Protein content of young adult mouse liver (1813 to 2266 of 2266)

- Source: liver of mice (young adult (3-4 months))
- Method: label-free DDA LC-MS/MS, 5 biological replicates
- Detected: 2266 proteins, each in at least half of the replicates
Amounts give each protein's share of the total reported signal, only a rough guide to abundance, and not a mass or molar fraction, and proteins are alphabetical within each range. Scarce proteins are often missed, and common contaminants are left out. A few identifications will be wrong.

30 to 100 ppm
Acyl-coenzyme A thioesterase 8 (Acot8); Afadin (Afdn); Rabankyrin-5 (Ankfy1); AP-1 complex subunit gamma-1 (Ap1g1); Brefeldin A-inhibited guanine nucleotide-exchange protein 2 (Arfgef2); Aspartyl/asparaginyl beta-hydroxylase (Asph); BH3-interacting domain death agonist (Bid); BolA-like protein 2 (Bola2); Complement component C8 alpha chain (C8a); Chromobox protein homolog 3 (Cbx3); CD2-associated protein (Cd2ap); Phosphatidate cytidylyltransferase 2 (Cds2); Complement factor B (Cfb); Calmin (Clmn); Protein canopy homolog 3 (Cnpy3); Cytochrome c oxidase assembly factor 7 (Coa7); COMM domain-containing protein 9 (Commd9); 2-methoxy-6-polyprenyl-1,4-benzoquinol methylase, mitochondrial (Coq5); Coronin-1A (Coro1a); Coactosin-like protein (Cotl1); Serine/threonine-protein phosphatase CPPED1 (Cpped1); Adapter molecule crk (Crk); Cullin-1 (Cul1); Cullin-2 (Cul2); Cytochrome P450 4B1 (Cyp4b1); Cytochrome P450 CYP4F13 (Cyp4f13); Dynactin subunit 1 (Dctn1); Nucleolar RNA helicase 2 (Ddx21); Probable ATP-dependent RNA helicase DDX6 (Ddx6).
DEP domain-containing mTOR-interacting protein (Deptor); Deoxyguanosine kinase, mitochondrial (Dguok); Translation initiation factor eIF2B subunit beta (Eif2b2); Eukaryotic translation initiation factor 2 subunit 3, Y-linked (Eif2s3y); Eukaryotic translation initiation factor 3 subunit K (Eif3k); ELAV-like protein 1 (Elavl1); ER membrane protein complex subunit 3 (Emc3); Endoplasmic reticulum resident protein 29 (Erp29); Prothrombin (F2); Fatty acid-binding protein, adipocyte (Fabp4); Protein FAM234A (Fam234a); Filamin-A (Flna); Fibronectin type-III domain-containing protein 3A (Fndc3a); Lysosomal acid glucosylceramidase (Gba1); Ribosome-releasing factor 2, mitochondrial (Gfm2); Guanine nucleotide-binding protein subunit alpha-11 (Gna11); Phosphatidylinositol-glycan-specific phospholipase D (Gpld1); Heterogeneous nuclear ribonucleoprotein U-like protein 2 (Hnrnpul2); 3-keto-steroid reductase/17-beta-hydroxysteroid dehydrogenase 7 (Hsd17b7); Protein HTATIP2 (Htatip2); Huntingtin-interacting protein K (Hypk); GTP-binding protein (Ifi47); Interferon-induced helicase C domain-containing protein 1 (Ifih1); Immunity-related GTPase family M protein 3 (Igtp); Importin-5 (Ipo5); Interferon regulatory factor 3 (Irf3); Iron-sulfur cluster assembly enzyme ISCU (Iscu); Inter-alpha-trypsin inhibitor heavy chain H1 (Itih1); KH domain-containing, RNA-binding, signal transduction-associated protein 1 (Khdrbs1).
Lysosome-associated membrane glycoprotein 2 (Lamp2); La-related protein 1 (Larp1); LIM and senescent cell antigen-like-containing domain protein 1 (Lims1); Acyl-CoA:lysophosphatidylglycerol acyltransferase 1 (Lpgat1); Lanosterol synthase (Lss); Dual specificity mitogen-activated protein kinase kinase 2 (Map2k2); Dual specificity mitogen-activated protein kinase kinase 3 (Map2k3); Microtubule-associated protein 4 (Map4); Mitogen-activated protein kinase 1 (Mapk1); Mannose-binding protein C (Mbl2); LRP chaperone MESD (Mesd); Glutathione S-transferase 3, mitochondrial (Mgst3); Methylmalonic aciduria type A homolog, mitochondrial (Mmaa); Large ribosomal subunit protein uL23m (Mrpl23); Large ribosomal subunit protein mL39 (Mrpl39); Large ribosomal subunit protein mL45 (Mrpl45); Large ribosomal subunit protein mL46 (Mrpl46); Large ribosomal subunit protein mL53 (Mrpl53); Small ribosomal subunit protein mS22 (Mrps22); Small ribosomal subunit protein mS27 (Mrps27); Small ribosomal subunit protein mS34 (Mrps34); Small ribosomal subunit protein uS7m (Mrps7); Small ribosomal subunit protein uS9m (Mrps9); NEDD8-activating enzyme E1 regulatory subunit (Nae1); N-acetylneuraminate-9-phosphate synthase (Nans); Neutral cholesterol ester hydrolase 1 (Nceh1); NIF3-like protein 1 (Nif3l1); Ninjurin-1 (Ninj1); Nucleolar protein 58 (Nop58).
Alpha-1-acid glycoprotein 1 (Orm1); Serine/threonine-protein kinase OSR1 (Oxsr1); Phosphorylase b kinase gamma catalytic chain, liver/testis isoform (Phkg2); Protoporphyrinogen oxidase (Ppox); Prolargin (Prelp); 5'-AMP-activated protein kinase catalytic subunit alpha-2 (Prkaa2); Ribose-phosphate pyrophosphokinase 1 (Prps1); Protein C19orf12 homolog (Q8WUR0); Geranylgeranyl transferase type-2 subunit alpha (Rabggta); Retinol-binding protein 1 (Rbp1); E3 ubiquitin-protein ligase RBX1 (Rbx1); Oligoribonuclease, mitochondrial (Rexo2); Ribonuclease T2-B (Rnaset2b/Rnaset2a); Protein S100-A10 (S100a10); Protein SCO1 homolog, mitochondrial (Sco1); Protein transport protein Sec16A (Sec16a); SEC23-interacting protein (Sec23ip); Splicing factor 3B subunit 3 (Sf3b3); Sideroflexin-5 (Sfxn5); Superkiller complex protein 8 (Skic8); Synaptosomal-associated protein 23 (Snap23); Sorting nexin-1 (Snx1); Serrate RNA effector molecule homolog (Srrt); Stabilin-2 (Stab2); Protein SGT1 homolog (Sugt1); Nucleolysin TIAR (Tial1); Tight junction protein 1 (Tjp1); Transmembrane protein 120A (Tmem120a); DNA topoisomerase 1 (Top1).
Translin (Tsn); Splicing factor U2AF 35 kDa subunit (U2af1); Ubiquitin conjugation factor E4 A (Ube4a); Ubiquitin carboxyl-terminal hydrolase 9X (Usp9x); Vacuolar protein sorting-associated protein 4B (Vps4b); YTH domain-containing family protein 3 (Ythdf3); Zyxin (Zyx).

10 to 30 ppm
ATP-binding cassette sub-family F member 2 (Abcf2); Broad substrate specificity ATP-binding cassette transporter ABCG2 (Abcg2); BRISC complex subunit Abraxas 2 (Abraxas2); Acyl-Coenzyme A dehydrogenase family, member 12 (Acad12); Golgi resident protein GCP60 (Acbd3); Apoptotic chromatin condensation inducer in the nucleus (Acin1); Acyl-coenzyme A thioesterase 11 (Acot11); Peroxisomal acyl-coenzyme A oxidase 3 (Acox3); Long-chain-fatty-acid--CoA ligase 4 (Acsl4); Actin-like protein 6A (Actl6a); Adenylosuccinate synthetase isozyme 1 (Adss1); 1-acyl-sn-glycerol-3-phosphate acyltransferase gamma (Agpat3); Fructose-bisphosphate aldolase C (Aldoc); Dolichyl-phosphate beta-glucosyltransferase (Alg5); Protein AMBP (Ambp); E3 ubiquitin-protein ligase AMFR (Amfr); Annexin (Anxa1); Annexin A11 (Anxa11); Annexin A3 (Anxa3); AP-1 complex subunit mu-1 (Ap1m1); AP-3 complex subunit delta-1 (Ap3d1); AP-3 complex subunit mu-1 (Ap3m1); Rho GDP-dissociation inhibitor 2 (Arhgdib); E3 ubiquitin-protein ligase ARIH1 (Arih1).
Damage-control phosphatase ARMT1 (Armt1); V-type proton ATPase subunit B, brain isoform (Atp6v1b2); ATP synthase mitochondrial F1 complex assembly factor 2 (Atpaf2); BRISC and BRCA1-A complex member 1 (Babam1); Large proline-rich protein BAG6 (Bag6); BAR/IMD domain-containing adapter protein 2-like 1 (Baiap2l1); Pre-mRNA-splicing factor SPF27 (Bcas2); C4b-binding protein (C4bpa); Complement component C6 (C6); Calpain-1 catalytic subunit (Capn1); Peripheral plasma membrane protein CASK (Cask); Caspase-8 (Casp8); ADP-ribosyl cyclase/cyclic ADP-ribose hydrolase 1 (Cd38); CDK5 regulatory subunit-associated protein 3 (Cdk5rap3); Cingulin (Cgn); Probable cytosolic iron-sulfur protein assembly protein CIAO1 (Ciao1); Cytoskeleton-associated protein 4 (Ckap4); Chloride channel CLIC-like protein 1 (Clcc1); C-type lectin domain family 4 member F (Clec4f); Mitochondrial disaggregase (Clpb); Cytidine monophosphate-N-acetylneuraminic acid hydroxylase (Cmah); Collagen alpha-1(XIV) chain (Col14a1); Procollagen galactosyltransferase 1 (Colgalt1); COMM domain-containing protein 3 (Commd3).
Carboxypeptidase N subunit 2 (Cpn2); Crk-like protein (Crkl); Tyrosine-protein kinase CSK (Csk); Cysteine and glycine-rich protein 1 (Csrp1); C-terminal-binding protein 1 (Ctbp1); Cullin-3 (Cul3); Cytoplasmic FMR1-interacting protein 1 (Cyfip1); Cytochrome P450 4A12B (Cyp4a12b); Cyp4f15 protein (Cyp4f15); Dolichyl-diphosphooligosaccharide--protein glycosyltransferase subunit DAD1 (Dad1); Small ribosomal subunit protein mS29 (Dap3); DDB1- and CUL4-associated factor 11 (Dcaf11); Putative hydrolase DDAH2 (Ddah2); Desmin (Des); Dehydrogenase/reductase SDR family member 7B (Dhrs7b); ATP-dependent RNA helicase DHX15 (Dhx15); ATP-dependent DNA/RNA helicase DHX36 (Dhx36); Protein diaphanous homolog 1 (Diaph1); DnaJ homolog subfamily B member 12 (Dnajb12); DnaJ homolog subfamily B member 4 (Dnajb4); DnaJ homolog subfamily C member 22 (Dnajc22); Dipeptidyl peptidase 9 (Dpp9); Desmoglein-2 (Dsg2); Dynein light chain roadblock-type 1 (Dynlrb1).
Proteasome adapter and scaffold protein ECM29 (Ecpas); Evolutionarily conserved signaling intermediate in Toll pathway, mitochondrial (Ecsit); Early endosome antigen 1 (Eea1); Translation initiation factor eIF2B subunit alpha (Eif2b1); Translation initiation factor eIF2B subunit epsilon (Eif2b5); Eukaryotic translation initiation factor 4 gamma 2 (Eif4g2); Zinc phosphodiesterase ELAC protein 2 (Elac2); ER membrane protein complex subunit 10 (Emc10); Glutamyl aminopeptidase (Enpep); Ectonucleotide pyrophosphatase/phosphodiesterase family member 1 (Enpp1); Ectonucleotide pyrophosphatase/phosphodiesterase family member 3 (Enpp3); Band 4.1-like protein 5 (Epb41l5); Epidermal growth factor receptor substrate 15 (Eps15); Eukaryotic peptide chain release factor subunit 1 (Etf1); Protein Noxp20 (Fam114a1); Protein FAM114A2 (Fam114a2); Protein FAM98B (Fam98b); F-box only protein 3 (Fbxo3); FHF complex subunit HOOK interacting protein 2A (Fhip2a); Peptidyl-prolyl cis-trans isomerase FKBP11 (Fkbp11); Protein flightless-1 homolog (Flii); Flotillin-1 (Flot1); Frataxin, mitochondrial (Fxn); N-acetylgalactosamine kinase (Galk2).
Growth arrest-specific protein 2 (Gas2); Golgi-specific brefeldin A-resistance guanine nucleotide exchange factor 1 (Gbf1); Beta-galactosidase (Glb1); Golgi apparatus protein 1 (Glg1); Glycolipid transfer protein domain-containing protein 2 (Gltpd2); Glucosamine-6-phosphate deaminase 1 (Gnpda1); Golgi phosphoprotein 3 (Golph3); Golgi-associated PDZ and coiled-coil motif-containing protein (Gopc); Growth factor receptor-bound protein 7 (Grb7); Histone H1.1 (H1-1); H-2 class I histocompatibility antigen, Q10 alpha chain (H2-Q10); Intracellular hyaluronan-binding protein 4 (Habp4); HBS1-like protein (Hbs1l); Probable E3 ubiquitin-protein ligase HERC4 (Herc4); Beta-hexosaminidase subunit alpha (Hexa); Adenosine 5'-monophosphoramidase HINT3 (Hint3); High mobility group protein B2 (Hmgb2); Heterogeneous nuclear ribonucleoprotein Q (Hnrnpr); Heterochromatin protein 1-binding protein 3 (Hp1bp3); GTPase HRas (Hras/Nras); Heat shock 70 kDa protein 4L (Hspa4l); Serine protease HTRA2, mitochondrial (Htra2); E3 ubiquitin-protein ligase HUWE1 (Huwe1); Iron-sulfur cluster assembly factor IBA57, mitochondrial (Iba57).
Probable gluconokinase (Idnk); Immunoglobulin heavy constant gamma 2B (Ighg2b); Immunoglobulin kappa constant (Igkc); Interferon inducible GTPase 1C (Iigp1c); Interleukin enhancer-binding factor 2 (Ilf2); Interleukin enhancer-binding factor 3 (Ilf3); Inverted formin-2 (Inf2); Inositol polyphosphate 1-phosphatase (Inpp1); Integrin alpha-1 (Itga1); Kinesin-like protein KIF21A (Kif21a); Kinesin light chain 4 (Klc4); Importin subunit alpha-5 (Kpna1); Dolichyl-diphosphooligosaccharide--protein glycosyltransferase subunit KCP2 (Krtcap2); Ragulator complex protein LAMTOR3 (Lamtor3); La-related protein 4 (Larp4); Lipase maturation factor 2 (Lmf2); Leucine-rich repeat-containing protein 47 (Lrrc47); Lipolysis-stimulated lipoprotein receptor (Lsr); Tyrosine-protein kinase Lyn (Lyn); Protein mago nashi homolog 2 (Magohb/Magoh); Mannosyl-oligosaccharide 1,2-alpha-mannosidase IA (Man1a1); Beta-mannosidase (Manba); Amine oxidase [flavin-containing] A (Maoa); Dual specificity mitogen-activated protein kinase kinase 4 (Map2k4).
Mitogen-activated protein kinase 14 (Mapk14); Mitogen-activated protein kinase 3 (Mapk3); Mannan-binding lectin serine protease 2 (Masp2); S-adenosylmethionine synthase isoform type-2 (Mat2a); Magnesium-dependent phosphatase 1 (Mdp1); Molybdenum cofactor sulfurase (Mocos); Large ribosomal subunit protein uL1m (Mrpl1); Large ribosomal subunit protein uL13m (Mrpl13); Large ribosomal subunit protein bL19m (Mrpl19); Large ribosomal subunit protein uL22m (Mrpl22); Large ribosomal subunit protein uL30m (Mrpl30); Large ribosomal subunit protein mL37 (Mrpl37); Large ribosomal subunit protein mL54 (Mrpl54); Large ribosomal subunit protein mL63 (Mrpl57); Small ribosomal subunit protein uS10m (Mrps10); Large ribosomal subunit protein mL66 (Mrps18a); Small ribosomal subunit protein mS23 (Mrps23); Small ribosomal subunit protein bS1m (Mrps28); Large ribosomal subunit protein mL65 (Mrps30); Metastasis-associated protein MTA2 (Mta2); Mitochondrial fission process protein 1 (Mtfp1); Mitochondrial fission regulator 1-like (Mtfr1l); Myosin light chain kinase, smooth muscle (Mylk); N-alpha-acetyltransferase 15, NatA auxiliary subunit (Naa15).
N-acetylglutamate synthase, mitochondrial (Nags); Nck-associated protein 1 (Nckap1); NADH dehydrogenase [ubiquinone] 1 alpha subcomplex assembly factor 2 (Ndufaf2); NADH dehydrogenase [ubiquinone] 1 alpha subcomplex assembly factor 3 (Ndufaf3); Peptide-N(4)-(N-acetyl-beta-glucosaminyl)asparagine amidase (Ngly1); NHL repeat-containing protein 2 (Nhlrc2); Protein NipSnap homolog 2 (Nipsnap2); NLR family member X1 (Nlrx1); Nucleoside diphosphate kinase 3 (Nme3); N-myc-interactor (Nmi); Vesicle-fusing ATPase (Nsf); RNA cytosine C(5)-methyltransferase NSUN2 (Nsun2); Cytosolic Fe-S cluster assembly factor NUBP2 (Nubp2); NudC domain-containing protein 1 (Nudcd1); Mitochondrial coenzyme A diphosphatase NUDT8 (Nudt8); Nuclear mitotic apparatus protein 1 (Numa1); Nuclear pore complex protein Nup155 (Nup155); Nuclear pore complex protein Nup50 (Nup50); Nuclear pore glycoprotein p62 (Nup62); Protein odr-4 homolog (Odr4); Protein kinase C and casein kinase II substrate protein 3 (Pacsin3); Platelet-activating factor acetylhydrolase IB subunit beta (Pafah1b1); Serine/threonine-protein kinase PAK 2 (Pak2); Palmdelphin (Palmd).
Protein PALS2 (Pals2); Poly [ADP-ribose] polymerase 1 (Parp1); Alpha-parvin (Parva); [Pyruvate dehydrogenase (acetyl-transferring)] kinase isozyme 1, mitochondrial (Pdk1); [Pyruvate dehydrogenase (acetyl-transferring)] kinase isozyme 2, mitochondrial (Pdk2); Phosphoribosylformylglycinamidine synthase (Pfas); ATP-dependent 6-phosphofructokinase, muscle type (Pfkm); Pyroglutamyl-peptidase 1 (Pgpep1); PHD finger-like domain-containing protein 5A (Phf5a); Phosphorylase b kinase regulatory subunit alpha, liver isoform (Phka2); Phosphorylase b kinase regulatory subunit beta (Phkb); Polymeric immunoglobulin receptor (Pigr); Phosphoinositide 3-kinase adapter protein 1 (Pik3ap1); 85/88 kDa calcium-independent phospholipase A2 (Pla2g6); Probable thioesterase PNKD (Pnkd); Polyribonucleotide nucleotidyltransferase 1, mitochondrial (Pnpt1); Serine/threonine-protein phosphatase 2A 55 kDa regulatory subunit B alpha isoform (Ppp2r2a/Ppp2r2d); Serine/threonine-protein phosphatase 2A 56 kDa regulatory subunit alpha isoform (Ppp2r5a); Serine/threonine-protein phosphatase 5 (Ppp5c); Serine/threonine-protein phosphatase 6 regulatory subunit 3 (Ppp6r3); 5'-AMP-activated protein kinase subunit gamma-1 (Prkag1); Prolyl-tRNA synthetase associated domain-containing protein 1 (Prorsd1); Phosphoribosyl pyrophosphate synthase-associated protein 2 (Prpsap2); Exopolyphosphatase PRUNE1 (Prune1).
Proteasome activator complex subunit 3 (Psme3); Proteasome activator complex subunit 4 (Psme4); Phosphatidylglycerophosphatase and protein-tyrosine phosphatase 1 (Ptpmt1); Tyrosine-protein phosphatase non-receptor type 6 (Ptpn6); 6-pyruvoyl tetrahydrobiopterin synthase (Pts); Poly(U)-binding-splicing factor PUF60 (Puf60); Paxillin (Pxn); Glycogen phosphorylase, brain form (Pygb); Ras-related protein Rab-5A (Rab5a); UV excision repair protein RAD23 homolog A (Rad23a); Ankycorbin (Rai14); Ras-related protein Ral-A (Rala); RNA-binding protein 39 (Rbm39); RNA-binding protein 47 (Rbm47); RNA-binding protein with multiple splicing (Rbpms); Regulator of chromosome condensation (Rcc1); Rho-related GTP-binding protein RhoG (Rhog); Mitochondrial Rho GTPase 2 (Rhot2); Antiviral innate immune response receptor RIG-I (Rigi); Receptor-interacting serine/threonine-protein kinase 1 (Ripk1); Ribonuclease 4 (Rnase4); RNA-binding protein with serine-rich domain 1 (Rnps1); Ribosomal L1 domain-containing protein 1 (Rsl1d1); RuvB-like 2 (Ruvbl2).
Scaffold attachment factor B1 (Safb); SCY1-like protein 2 (Scyl2); Stromal cell-derived factor 2 (Sdf2); Selenoprotein P (Selenop); Septin-10 (Septin10); Septin-8 (Septin8); Serpin B6 (Serpinb6); Serpin H1 (Serpinh1); Serine/threonine-protein kinase Sgk2 (Sgk2); SH3 domain-binding glutamic acid-rich-like protein 2 (Sh3bgrl2); Shootin-1 (Shtn1); NAD-dependent protein deacetylase sirtuin-2 (Sirt2); Electrogenic sodium bicarbonate cotransporter 1 (Slc4a4); SNARE-associated protein Snapin (Snapin); U5 small nuclear ribonucleoprotein 200 kDa helicase (Snrnp200); Small nuclear ribonucleoprotein G (Snrpg); Extracellular superoxide dismutase [Cu-Zn] (Sod3); Protein SON (Son); Sorbin and SH3 domain-containing protein 1 (Sorbs1); Sorbin and SH3 domain-containing protein 2 (Sorbs2); Sphingosine kinase 2 (Sphk2); Sequestosome-1 (Sqstm1); Serine/arginine repetitive matrix protein 1 (Srrm1); Serine/arginine repetitive matrix protein 2 (Srrm2).
StAR-related lipid transfer protein 4 (Stard4); Double-stranded RNA-binding protein Staufen homolog 1 (Stau1); Serine/threonine-protein kinase 38 (Stk38); Stomatin (Stom); Syntaxin-binding protein 3 (Stxbp3); Activated RNA polymerase II transcriptional coactivator p15 (Sub1); Antigen peptide transporter 2 (Tap2); FAST kinase domain-containing protein 4 (Tbrg4); V-type proton ATPase subunit a (Tcirg1); Transferrin receptor protein 2 (Tfr2); L-threonine aldolase (Tha1); Thimet oligopeptidase (Thop1); Mitochondrial import inner membrane translocase subunit Tim17-B (Timm17b); TIP41-like protein (Tiprl); Tight junction protein 2 (Tjp2); Talin-2 (Tln2); Transmembrane protein 135 (Tmem135); Trimethyllysine dioxygenase, mitochondrial (Tmlhe); Lamina-associated polypeptide 2, isoforms alpha/zeta (Tmpo); Tensin-1 (Tns1); Tumor protein D52 (Tpd52); E3 ubiquitin/ISG15 ligase TRIM25 (Trim25); Tubulin--tyrosine ligase-like protein 12 (Ttll12); NEDD8-activating enzyme E1 catalytic subunit (Uba3).
Ubiquitin-conjugating enzyme E2 G2 (Ube2g2); Ubiquitin-conjugating enzyme E2 H (Ube2h); Ubiquitin-protein ligase E3A (Ube3a); Ubiquitin recognition factor in ER-associated degradation protein 1 (Ufd1); Ufm1-specific protease 2 (Ufsp2); Ubiquitin carboxyl-terminal hydrolase 15 (Usp15); Ubiquitin carboxyl-terminal hydrolase 19 (Usp19); Ubiquitin carboxyl-terminal hydrolase 24 (Usp24); Protein VAC14 homolog (Vac14); Vesicle-associated membrane protein 3 (Vamp3); Vacuolar protein-sorting-associated protein 25 (Vps25); WW domain-binding protein 2 (Wbp2); Xaa-Pro aminopeptidase 3 (Xpnpep3); Exportin-7 (Xpo7); Tyrosine--tRNA ligase, mitochondrial (Yars2); ATP-dependent zinc metalloprotease YME1L1 (Yme1l1); Zinc finger and BTB domain-containing protein 20 (Zbtb20); DBIRD complex subunit ZNF326 (Znf326).

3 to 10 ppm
AP-3 complex subunit beta-1 (Ap3b1); ADP-ribosylation factor-like protein 3 (Arl3); PRA1 family protein 3 (Arl6ip5); BRI3-binding protein (Bri3bp); Caveolae-associated protein 1 (Cavin1); Collagen alpha-3(VI) chain (Col6a3); Cytochrome P450 7A1 (Cyp7a1); Dystroglycan 1 (Dag1); Extended synaptotagmin-1 (Esyt1); F-box only protein 22 (Fbxo22); ADP-ribosylation factor-binding protein GGA1 (Gga1); Growth factor receptor-bound protein 2 (Grb2); Immunoglobulin heavy constant mu (Ighm); Inositol 1,4,5-trisphosphate-gated calcium channel ITPR1 (Itpr1); BTB/POZ domain-containing protein KCTD12 (Kctd12); Putative helicase MOV-10 (Mov10); 55 kDa erythrocyte membrane protein (Mpp1); Protein NDRG1 (Ndrg1); Retinoic acid receptor responder protein 2 (Rarres2); Protein S100-A13 (S100a13); Splicing factor 3B subunit 6 (Sf3b6); WD40 repeat-containing protein SMU1 (Smu1); Syntaxin-7 (Stx7); Sulfotransferase 1C2 (Sult1c2).
Sigma intracellular receptor 2 (Tmem97).